== CG5214 (Dihydrolipoyllysine-residue succinyltransferase component of 2-oxoglutarate dehydrogenase complex, mitochondrial), Drosophila melanogaster [Q9VGQ1] ==

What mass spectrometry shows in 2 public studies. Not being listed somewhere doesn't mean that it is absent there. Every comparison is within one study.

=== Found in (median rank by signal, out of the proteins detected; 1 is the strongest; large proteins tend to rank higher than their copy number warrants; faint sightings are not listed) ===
- female reproductive tract	no. 110 of 1700 (1 study)
- whole body	no. 230 of 3100 (1 study)
- male accessory gland	no. 310 of 1500 (1 study)